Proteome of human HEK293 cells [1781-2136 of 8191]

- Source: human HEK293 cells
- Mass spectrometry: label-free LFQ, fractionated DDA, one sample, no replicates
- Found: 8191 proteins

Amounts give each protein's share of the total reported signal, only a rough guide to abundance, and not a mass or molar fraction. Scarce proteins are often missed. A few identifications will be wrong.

1781. ADI1 Acireductone dioxygenase: 89 ppm
1782. ILKAP Integrin-linked kinase-associated serine/threonine phosphatase 2C: 89 ppm
1783. BCAT2 Branched-chain-amino-acid aminotransferase, mitochondrial: 89 ppm
1784. DCAF7 DDB1- and CUL4-associated factor 7: 89 ppm
1785. CTR9 RNA polymerase-associated protein CTR9 homolog: 89 ppm
1786. MAGED2 Melanoma-associated antigen D2: 89 ppm
1787. WDR75 WD repeat-containing protein 75: 89 ppm
1788. ARMT1 Damage-control phosphatase ARMT1: 89 ppm
1789. SCAF8 SR-related and CTD-associated factor 8: 89 ppm
1790. RNASEH2A Ribonuclease H2 subunit A: 89 ppm
1791. INTS3 Integrator complex subunit 3: 88 ppm
1792. CDK5RAP3 CDK5 regulatory subunit-associated protein 3: 88 ppm
1793. TBC1D15 TBC1 domain family member 15: 88 ppm
1794. NIPSNAP1 Protein NipSnap homolog 1: 88 ppm
1795. MPST 3-mercaptopyruvate sulfurtransferase: 88 ppm
1796. NELFB Negative elongation factor B: 88 ppm
1797. EDC3 Enhancer of mRNA-decapping protein 3: 88 ppm
1798. ANAPC7 Anaphase-promoting complex subunit 7: 88 ppm
1799. HSPA1L Heat shock 70 kDa protein 1-like: 88 ppm
1800. PRPF38A Pre-mRNA-splicing factor 38A: 88 ppm
1801. CRK Adapter molecule crk: 88 ppm
1802. PTRHD1 Putative peptidyl-tRNA hydrolase PTRHD1: 88 ppm
1803. POLD2 DNA polymerase delta subunit 2: 88 ppm
1804. GORASP2 Golgi reassembly-stacking protein 2: 88 ppm
1805. CHLSN Protein cholesin: 88 ppm
1806. PWP1 Periodic tryptophan protein 1 homolog: 88 ppm
1807. FAM136A Protein FAM136A: 88 ppm
1808. SACS Sacsin: 87 ppm
1809. TELO2 Telomere length regulation protein TEL2 homolog: 87 ppm
1810. ATP5ME ATP synthase F(0) complex subunit e, mitochondrial: 87 ppm
1811. PITPNA Phosphatidylinositol transfer protein alpha isoform: 87 ppm
1812. HDHD5 Haloacid dehalogenase-like hydrolase domain-containing 5: 87 ppm
1813. CLIP1 CAP-Gly domain-containing linker protein 1: 87 ppm
1814. NUP88 Nuclear pore complex protein Nup88: 87 ppm
1815. NDUFV2 NADH dehydrogenase [ubiquinone] flavoprotein 2, mitochondrial: 87 ppm
1816. ANK2 Ankyrin-2: 87 ppm
1817. PPP1CC Serine/threonine-protein phosphatase PP1-gamma catalytic subunit: 87 ppm
1818. MRPL47 Large ribosomal subunit protein uL29m: 87 ppm
1819. TFG Protein TFG: 87 ppm
1820. GNL1 Guanine nucleotide-binding protein-like 1: 87 ppm
1821. LSM6 U6 snRNA-associated Sm-like protein LSm6: 87 ppm
1822. KDM3B Lysine-specific demethylase 3B: 87 ppm
1823. POLE DNA polymerase epsilon catalytic subunit A: 86 ppm
1824. MIPEP Mitochondrial intermediate peptidase: 86 ppm
1825. BPTF Bromodomain PHD finger transcription factor: 86 ppm
1826. DIABLO Diablo IAP-binding mitochondrial protein: 86 ppm
1827. CLASP1 CLIP-associating protein 1: 86 ppm
1828. BCOR BCL-6 corepressor: 86 ppm
1829. NUFIP2 FMR1-interacting protein NUFIP2: 86 ppm
1830. ITPR2 Inositol 1,4,5-trisphosphate-gated calcium channel ITPR2: 85 ppm
1831. MTA1 Metastasis-associated protein MTA1: 85 ppm
1832. PALS2 Protein PALS2: 85 ppm
1833. NMD3 60S ribosomal export protein NMD3: 85 ppm
1834. DCAF13 DDB1- and CUL4-associated factor 13: 85 ppm
1835. NSDHL Sterol-4-alpha-carboxylate 3-dehydrogenase, decarboxylating: 85 ppm
1836. TMED9 Transmembrane emp24 domain-containing protein 9: 85 ppm
1837. CSTF2T Cleavage stimulation factor subunit 2 tau variant: 85 ppm
1838. SCRN1 Secernin-1: 85 ppm
1839. CTSB Cathepsin B: 85 ppm
1840. IRF2BP2 Interferon regulatory factor 2-binding protein 2: 85 ppm
1841. ATP6V1E1 V-type proton ATPase subunit E 1: 85 ppm
1842. NIPBL Nipped-B-like protein: 85 ppm
1843. FTO Alpha-ketoglutarate-dependent dioxygenase FTO: 85 ppm
1844. CSNK2A2 Casein kinase II subunit alpha': 85 ppm
1845. SKIC3 Superkiller complex protein 3: 85 ppm
1846. RFC1 Replication factor C subunit 1: 84 ppm
1847. CYP51A1 Lanosterol 14-alpha demethylase: 84 ppm
1848. HELLS Lymphoid-specific helicase: 84 ppm
1849. RABGGTA Geranylgeranyl transferase type-2 subunit alpha: 84 ppm
1850. ARHGAP17 Rho GTPase-activating protein 17: 84 ppm
1851. ME1 NADP-dependent malic enzyme: 84 ppm
1852. YTHDC2 3'-5' RNA helicase YTHDC2: 84 ppm
1853. ATAD1 Outer mitochondrial transmembrane helix translocase: 84 ppm
1854. UTP18 U3 small nucleolar RNA-associated protein 18 homolog: 84 ppm
1855. SULT1A3/SULT1A4 Sulfotransferase 1A3: 84 ppm
1856. RTTN Rotatin: 84 ppm
1857. LSM8 U6 snRNA-associated Sm-like protein LSm8: 84 ppm
1858. MRPL19 Large ribosomal subunit protein bL19m: 83 ppm
1859. CHTOP Chromatin target of PRMT1 protein: 83 ppm
1860. KATNAL2 Katanin p60 ATPase-containing subunit A-like 2: 83 ppm
1861. STX7 Syntaxin-7: 83 ppm
1862. TBL2 Transducin beta-like protein 2: 83 ppm
1863. SEPTIN8 Septin-8: 83 ppm
1864. FMR1 Fragile X messenger ribonucleoprotein 1: 83 ppm
1865. ARL8B ADP-ribosylation factor-like protein 8B: 83 ppm
1866. GOLGA4 Golgin subfamily A member 4: 83 ppm
1867. FXR2 RNA-binding protein FXR2: 82 ppm
1868. DIMT1 Dimethyladenosine transferase: 82 ppm
1869. LYPLA1 Acyl-protein thioesterase 1: 82 ppm
1870. CPSF7 Cleavage and polyadenylation specificity factor subunit 7: 82 ppm
1871. RBP1 Retinol-binding protein 1: 82 ppm
1872. MCCC2 Methylcrotonoyl-CoA carboxylase beta chain, mitochondrial: 82 ppm
1873. RTF1 RNA polymerase-associated protein RTF1 homolog: 82 ppm
1874. RBM15 RNA-binding protein 15: 82 ppm
1875. MRPS7 Small ribosomal subunit protein uS7m: 82 ppm
1876. ANAPC1 Anaphase-promoting complex subunit 1: 81 ppm
1877. TRMT1L tRNA (guanine(27)-N(2))-dimethyltransferase: 81 ppm
1878. CPT2 Carnitine O-palmitoyltransferase 2, mitochondrial: 81 ppm
1879. ARHGEF1 Rho guanine nucleotide exchange factor 1: 81 ppm
1880. FAHD2A Oxaloacetate tautomerase FAHD2A, mitochondrial: 81 ppm
1881. APMAP Adipocyte plasma membrane-associated protein: 81 ppm
1882. TMEM214 Transmembrane protein 214: 81 ppm
1883. NOL6 Nucleolar protein 6: 81 ppm
1884. PRKACB cAMP-dependent protein kinase catalytic subunit beta: 81 ppm
1885. AK3 GTP:AMP phosphotransferase AK3, mitochondrial: 81 ppm
1886. COPG2 Coatomer subunit gamma-2: 81 ppm
1887. NDUFB9 NADH dehydrogenase [ubiquinone] 1 beta subcomplex subunit 9: 81 ppm
1888. CADM1 Cell adhesion molecule 1: 81 ppm
1889. PRP4K Serine/threonine-protein kinase PRP4 homolog: 81 ppm
1890. KMT2A Histone-lysine N-methyltransferase 2A: 81 ppm
1891. PDCL3 Phosducin-like protein 3: 81 ppm
1892. ABCF3 ATP-binding cassette sub-family F member 3: 81 ppm
1893. TOR1AIP1 Torsin-1A-interacting protein 1: 81 ppm
1894. WDR33 pre-mRNA 3' end processing protein WDR33: 81 ppm
1895. HEBP2 Heme-binding protein 2: 81 ppm
1896. RTN3 Reticulon-3: 81 ppm
1897. AP3S1 AP-3 complex subunit sigma-1: 81 ppm
1898. URB1 Nucleolar pre-ribosomal-associated protein 1: 80 ppm
1899. NHLRC2 NHL repeat-containing protein 2: 80 ppm
1900. SDF4 45 kDa calcium-binding protein: 80 ppm
1901. KPNA6 Importin subunit alpha-7: 80 ppm
1902. CUX1 Homeobox protein cut-like 1: 80 ppm
1903. FLOT2 Flotillin-2: 80 ppm
1904. PPP4R3A Serine/threonine-protein phosphatase 4 regulatory subunit 3A: 80 ppm
1905. PAF1 RNA polymerase II-associated factor 1 homolog: 80 ppm
1906. SERPINB6 Serpin B6: 80 ppm
1907. ADPRS ADP-ribosylhydrolase ARH3: 80 ppm
1908. ZC3H18 Zinc finger CCCH domain-containing protein 18: 80 ppm
1909. DCAF1 DDB1- and CUL4-associated factor 1: 80 ppm
1910. RPRD2 Regulation of nuclear pre-mRNA domain-containing protein 2: 80 ppm
1911. ARPP19 cAMP-regulated phosphoprotein 19: 80 ppm
1912. LRPAP1 Alpha-2-macroglobulin receptor-associated protein: 80 ppm
1913. UBE2C Ubiquitin-conjugating enzyme E2 C: 80 ppm
1914. NADK2 NAD kinase 2, mitochondrial: 80 ppm
1915. NCOA5 Nuclear receptor coactivator 5: 79 ppm
1916. PARN Poly(A)-specific ribonuclease PARN: 79 ppm
1917. MOB1A MOB kinase activator 1A: 79 ppm
1918. PBRM1 Protein polybromo-1: 79 ppm
1919. Q8IUI2 MAZ protein: 79 ppm
1920. UBL5 Ubiquitin-like protein 5: 79 ppm
1921. AKR7A2 Aflatoxin B1 aldehyde reductase member 2: 79 ppm
1922. PLAA Phospholipase A-2-activating protein: 79 ppm
1923. SLC7A5 Large neutral amino acids transporter small subunit 1: 79 ppm
1924. PPWD1 Peptidylprolyl isomerase domain and WD repeat-containing protein 1: 79 ppm
1925. NUDCD2 NudC domain-containing protein 2: 79 ppm
1926. NIF3L1 NIF3-like protein 1: 79 ppm
1927. BLVRB Flavin reductase (NADPH): 79 ppm
1928. LIG1 DNA ligase 1: 78 ppm
1929. DCXR L-xylulose reductase: 78 ppm
1930. LUC7L Putative RNA-binding protein Luc7-like 1: 78 ppm
1931. CASP3 Caspase-3: 78 ppm
1932. ACADVL Very long-chain specific acyl-CoA dehydrogenase, mitochondrial: 78 ppm
1933. EXOSC3 Exosome complex component RRP40: 78 ppm
1934. NXF1 Nuclear RNA export factor 1: 78 ppm
1935. TRIP12 E3 ubiquitin-protein ligase TRIP12: 78 ppm
1936. RAI14 Ankycorbin: 78 ppm
1937. SRPRA Signal recognition particle receptor subunit alpha: 78 ppm
1938. LACTB2 Endoribonuclease LACTB2: 78 ppm
1939. ATP5MK ATP synthase F(0) complex subunit k, mitochondrial: 78 ppm
1940. SCML2 Sex comb on midleg-like protein 2: 78 ppm
1941. POFUT1 GDP-fucose protein O-fucosyltransferase 1: 78 ppm
1942. ITPR3 Inositol 1,4,5-trisphosphate-gated calcium channel ITPR3: 78 ppm
1943. MRPS34 Small ribosomal subunit protein mS34: 77 ppm
1944. ARFGAP1 ADP-ribosylation factor GTPase-activating protein 1: 77 ppm
1945. NHERF1 Na(+)/H(+) exchange regulatory cofactor NHE-RF1: 77 ppm
1946. CDC40 Pre-mRNA-processing factor 17: 77 ppm
1947. PPP4C Serine/threonine-protein phosphatase 4 catalytic subunit: 77 ppm
1948. GNPNAT1 Glucosamine 6-phosphate N-acetyltransferase: 77 ppm
1949. DYNC1LI2 Cytoplasmic dynein 1 light intermediate chain 2: 77 ppm
1950. LPCAT1 Lysophosphatidylcholine acyltransferase 1: 77 ppm
1951. HYPK Huntingtin-interacting protein K: 77 ppm
1952. RALA Ras-related protein Ral-A: 77 ppm
1953. DDX10 Probable ATP-dependent RNA helicase DDX10: 77 ppm
1954. GBE1 1,4-alpha-glucan-branching enzyme: 77 ppm
1955. UTP6 U3 small nucleolar RNA-associated protein 6 homolog: 77 ppm
1956. DNAJC2 DnaJ homolog subfamily C member 2: 77 ppm
1957. HTT Huntingtin: 76 ppm
1958. ATP13A1 Endoplasmic reticulum transmembrane helix translocase: 76 ppm
1959. SDCBP Syntenin-1: 76 ppm
1960. ERC1 ELKS/Rab6-interacting/CAST family member 1: 76 ppm
1961. RAD23A UV excision repair protein RAD23 homolog A: 76 ppm
1962. SEC23B Protein transport protein Sec23B: 76 ppm
1963. SSR1 Translocon-associated protein subunit alpha: 76 ppm
1964. RPF2 Ribosome production factor 2 homolog: 76 ppm
1965. CC2D1A Coiled-coil and C2 domain-containing protein 1A: 76 ppm
1966. SH3GLB2 Endophilin-B2: 76 ppm
1967. SPTLC1 Serine palmitoyltransferase 1: 76 ppm
1968. HIBCH 3-hydroxyisobutyryl-CoA hydrolase, mitochondrial: 76 ppm
1969. MFAP1 Microfibrillar-associated protein 1: 76 ppm
1970. GNB2L1: 76 ppm
1971. DCUN1D5 DCN1-like protein 5: 76 ppm
1972. UBE2L3 Ubiquitin-conjugating enzyme E2 L3: 76 ppm
1973. PTK7 Inactive tyrosine-protein kinase 7: 76 ppm
1974. WASHC2A WASH complex subunit 2A: 75 ppm
1975. HERC2 E3 ubiquitin-protein ligase HERC2: 75 ppm
1976. MRPS18B Small ribosomal subunit protein mS40: 75 ppm
1977. EIF2B2 Translation initiation factor eIF2B subunit beta: 75 ppm
1978. DICER1 Endoribonuclease Dicer: 75 ppm
1979. EXOC4 Exocyst complex component 4: 75 ppm
1980. PPP4R2 Serine/threonine-protein phosphatase 4 regulatory subunit 2: 75 ppm
1981. PRMT3 Protein arginine N-methyltransferase 3: 75 ppm
1982. YARS2 Tyrosine--tRNA ligase, mitochondrial: 75 ppm
1983. RBM12B RNA-binding protein 12B: 75 ppm
1984. MRPS25 Small ribosomal subunit protein mS25: 75 ppm
1985. NIP7 60S ribosome subunit biogenesis protein NIP7 homolog: 75 ppm
1986. NCDN Neurochondrin: 75 ppm
1987. RSF1 Remodeling and spacing factor 1: 75 ppm
1988. RAB8A Ras-related protein Rab-8A: 75 ppm
1989. PUS1 tRNA pseudouridine synthase: 75 ppm
1990. ESYT2 Extended synaptotagmin-2: 74 ppm
1991. PQBP1 Polyglutamine-binding protein 1: 74 ppm
1992. NUP37 Nucleoporin Nup37: 74 ppm
1993. PAPSS2 Bifunctional 3'-phosphoadenosine 5'-phosphosulfate synthase 2: 74 ppm
1994. SNAP23 Synaptosomal-associated protein 23: 74 ppm
1995. RBM27 RNA-binding protein 27: 74 ppm
1996. POLR1B DNA-directed RNA polymerase I subunit RPA2: 74 ppm
1997. TRIR Telomerase RNA component interacting RNase: 74 ppm
1998. LIN7C Protein lin-7 homolog C: 74 ppm
1999. GTF2F1 General transcription factor IIF subunit 1: 74 ppm
2000. LSM14A Protein LSM14 homolog A: 74 ppm
2001. ARIH1 E3 ubiquitin-protein ligase ARIH1: 74 ppm
2002. SHTN1 Shootin-1: 74 ppm
2003. PTPN23 Tyrosine-protein phosphatase non-receptor type 23: 74 ppm
2004. PPP1R14B Protein phosphatase 1 regulatory subunit 14B: 74 ppm
2005. POLA2 DNA polymerase alpha subunit B: 74 ppm
2006. EXOSC6 Exosome complex component MTR3: 74 ppm
2007. CPD Carboxypeptidase D: 74 ppm
2008. FAM98A Protein FAM98A: 74 ppm
2009. HMGN4 High mobility group nucleosome-binding domain-containing protein 4: 74 ppm
2010. VAMP3 Vesicle-associated membrane protein 3: 73 ppm
2011. GTF3C2 General transcription factor 3C polypeptide 2: 73 ppm
2012. IMPA1 Inositol monophosphatase 1: 73 ppm
2013. CIP2A Protein CIP2A: 73 ppm
2014. ZNF512 Zinc finger protein 512: 73 ppm
2015. ARPC5L Actin-related protein 2/3 complex subunit 5-like protein: 73 ppm
2016. TFIP11 Tuftelin-interacting protein 11: 73 ppm
2017. CBFB: 73 ppm
2018. DHX16 Pre-mRNA-splicing factor ATP-dependent RNA helicase DHX16: 73 ppm
2019. PFDN5 Prefoldin subunit 5: 73 ppm
2020. PPM1A Protein phosphatase 1A: 73 ppm
2021. SRCAP Helicase SRCAP: 73 ppm
2022. EXOSC9 Exosome complex component RRP45: 73 ppm
2023. PRKAA1 5'-AMP-activated protein kinase catalytic subunit alpha-1: 73 ppm
2024. NPLOC4 Nuclear protein localization protein 4 homolog: 72 ppm
2025. NUDT11 Diphosphoinositol polyphosphate phosphohydrolase 3-beta: 72 ppm
2026. NDUFB11 NADH dehydrogenase [ubiquinone] 1 beta subcomplex subunit 11, mitochondrial: 72 ppm
2027. NIPSNAP2 Protein NipSnap homolog 2: 72 ppm
2028. MRPL24 Large ribosomal subunit protein uL24m: 72 ppm
2029. GGH Gamma-glutamyl hydrolase: 72 ppm
2030. PFDN4 Prefoldin subunit 4: 72 ppm
2031. NOL11 Nucleolar protein 11: 72 ppm
2032. GCLM Glutamate--cysteine ligase regulatory subunit: 72 ppm
2033. MBNL1 Muscleblind-like protein 1: 72 ppm
2034. UBE3A Ubiquitin-protein ligase E3A: 72 ppm
2035. M6PR Cation-dependent mannose-6-phosphate receptor: 72 ppm
2036. MTX1 Metaxin-1: 72 ppm
2037. RRM2 Ribonucleoside-diphosphate reductase subunit M2: 72 ppm
2038. SMNDC1 Survival of motor neuron-related-splicing factor 30: 72 ppm
2039. MRPS2 Small ribosomal subunit protein uS2m: 72 ppm
2040. ADISSP Adipose-secreted signaling protein: 72 ppm
2041. PSME4 Proteasome activator complex subunit 4: 72 ppm
2042. MRPL11 Large ribosomal subunit protein uL11m: 72 ppm
2043. IDH3G Isocitrate dehydrogenase [NAD] subunit gamma, mitochondrial: 72 ppm
2044. PLPBP Pyridoxal phosphate homeostasis protein: 71 ppm
2045. IGBP1 Immunoglobulin-binding protein 1: 71 ppm
2046. COPS6 COP9 signalosome complex subunit 6: 71 ppm
2047. RNASEH2B Ribonuclease H2 subunit B: 71 ppm
2048. KNOP1 Lysine-rich nucleolar protein 1: 71 ppm
2049. ARL3 ADP-ribosylation factor-like protein 3: 71 ppm
2050. GMPPA Mannose-1-phosphate guanylyltransferase regulatory subunit alpha: 71 ppm
2051. UTP25 U3 small nucleolar RNA-associated protein 25 homolog: 71 ppm
2052. RAB35 Ras-related protein Rab-35: 71 ppm
2053. UBXN7 UBX domain-containing protein 7: 71 ppm
2054. NOB1 RNA-binding protein NOB1: 70 ppm
2055. PLCB3 1-phosphatidylinositol 4,5-bisphosphate phosphodiesterase beta-3: 70 ppm
2056. SF3B4 Splicing factor 3B subunit 4: 70 ppm
2057. LSS Lanosterol synthase: 70 ppm
2058. ZW10 Centromere/kinetochore protein zw10 homolog: 70 ppm
2059. NDRG3 Protein NDRG3: 70 ppm
2060. OGA Protein O-GlcNAcase: 70 ppm
2061. ATAD2 ATPase family AAA domain-containing protein 2: 70 ppm
2062. SNRPE Small nuclear ribonucleoprotein E: 70 ppm
2063. FANCD2 Fanconi anemia group D2 protein: 70 ppm
2064. MRPL15 Large ribosomal subunit protein uL15m: 70 ppm
2065. SAFB2 Scaffold attachment factor B2: 70 ppm
2066. LTN1 E3 ubiquitin-protein ligase listerin: 70 ppm
2067. MRPL50 Large ribosomal subunit protein mL50: 70 ppm
2068. SUN1 SUN domain-containing protein 1: 70 ppm
2069. POLR3A DNA-directed RNA polymerase III subunit RPC1: 70 ppm
2070. NDC1 Nucleoporin NDC1: 70 ppm
2071. HMOX2 Heme oxygenase 2: 70 ppm
2072. PITHD1 PITH domain-containing protein 1: 70 ppm
2073. GOLIM4 Golgi integral membrane protein 4: 69 ppm
2074. AKAP8L A-kinase anchor protein 8-like: 69 ppm
2075. RBM17 Splicing factor 45: 69 ppm
2076. DPM1 Dolichol-phosphate mannosyltransferase subunit 1: 69 ppm
2077. SELENBP1 Methanethiol oxidase: 69 ppm
2078. DNAJC13 DnaJ homolog subfamily C member 13: 69 ppm
2079. COPS7A COP9 signalosome complex subunit 7a: 69 ppm
2080. EBP 3-beta-hydroxysteroid-Delta(8),Delta(7)-isomerase: 69 ppm
2081. GOLGA3 Golgin subfamily A member 3: 69 ppm
2082. RRP15 RRP15-like protein: 69 ppm
2083. PARD3 Partitioning defective 3 homolog: 69 ppm
2084. TRAPPC3 Trafficking protein particle complex subunit 3: 69 ppm
2085. RTCA RNA 3'-terminal phosphate cyclase: 69 ppm
2086. BRD3 Bromodomain-containing protein 3: 69 ppm
2087. RPS6KA1 Ribosomal protein S6 kinase alpha-1: 69 ppm
2088. FBXO22 F-box only protein 22: 69 ppm
2089. PPFIA1 Liprin-alpha-1: 68 ppm
2090. UBE2D3 Ubiquitin-conjugating enzyme E2 D3: 68 ppm
2091. GSTK1 Glutathione S-transferase kappa 1: 68 ppm
2092. MRPL4 Large ribosomal subunit protein uL4m: 68 ppm
2093. MRPS31 Small ribosomal subunit protein mS31: 68 ppm
2094. NDUFS6 NADH dehydrogenase [ubiquinone] iron-sulfur protein 6, mitochondrial: 68 ppm
2095. DHX38 Pre-mRNA-splicing factor ATP-dependent RNA helicase PRP16: 68 ppm
2096. MTPAP Poly(A) RNA polymerase, mitochondrial: 68 ppm
2097. FIP1L1 Pre-mRNA 3'-end-processing factor FIP1: 68 ppm
2098. GCSH Glycine cleavage system H protein, mitochondrial: 68 ppm
2099. TASOR Protein TASOR: 68 ppm
2100. UBE3C Ubiquitin-protein ligase E3C: 68 ppm
2101. XRCC1 DNA repair protein XRCC1: 68 ppm
2102. HLA-A HLA class I histocompatibility antigen, A alpha chain: 68 ppm
2103. ALDH3A2 Aldehyde dehydrogenase family 3 member A2: 68 ppm
2104. GLRX5 Glutaredoxin-related protein 5, mitochondrial: 68 ppm
2105. INTS13 Integrator complex subunit 13: 68 ppm
2106. PON2 Serum paraoxonase/arylesterase 2: 68 ppm
2107. YME1L1 ATP-dependent zinc metalloprotease YME1L1: 68 ppm
2108. APPL1 DCC-interacting protein 13-alpha: 68 ppm
2109. NUP35 Nucleoporin NUP35: 68 ppm
2110. GRIPAP1 GRIP1-associated protein 1: 67 ppm
2111. RING1 E3 ubiquitin-protein ligase RING1: 67 ppm
2112. MRPL53 Large ribosomal subunit protein mL53: 67 ppm
2113. CTBP2 C-terminal-binding protein 2: 67 ppm
2114. ARID1B AT-rich interactive domain-containing protein 1B: 67 ppm
2115. UBQLN2 Ubiquilin-2: 67 ppm
2116. CTCF Transcriptional repressor CTCF: 67 ppm
2117. PCYOX1 Prenylcysteine oxidase 1: 67 ppm
2118. BTAF1 TATA-binding protein-associated factor 172: 66 ppm
2119. PHC2 Polyhomeotic-like protein 2: 66 ppm
2120. MRPL49 Large ribosomal subunit protein mL49: 66 ppm
2121. VPS13C Intermembrane lipid transfer protein VPS13C: 66 ppm
2122. TLE1 Transducin-like enhancer protein 1: 66 ppm
2123. WDR48 WD repeat-containing protein 48: 66 ppm
2124. TXNRD2 Thioredoxin reductase 2, mitochondrial: 66 ppm
2125. ARF5 ADP-ribosylation factor 5: 66 ppm
2126. METTL3 N(6)-adenosine-methyltransferase catalytic subunit METTL3: 66 ppm
2127. TOMM20 Mitochondrial import receptor subunit TOM20 homolog: 66 ppm
2128. PLOD3 Multifunctional procollagen lysine hydroxylase and glycosyltransferase LH3: 66 ppm
2129. DHCR7 7-dehydrocholesterol reductase: 66 ppm
2130. DHX57 Putative ATP-dependent RNA helicase DHX57: 66 ppm
2131. THOC6 THO complex subunit 6: 66 ppm
2132. DYNC2H1 Cytoplasmic dynein 2 heavy chain 1: 66 ppm
2133. STRN3 Striatin-3: 66 ppm
2134. BIRC6 Dual E2 ubiquitin-conjugating enzyme/E3 ubiquitin-protein ligase BIRC6: 66 ppm
2135. OSGEP tRNA N6-adenosine threonylcarbamoyltransferase: 66 ppm
2136. GPATCH4 G patch domain-containing protein 4: 66 ppm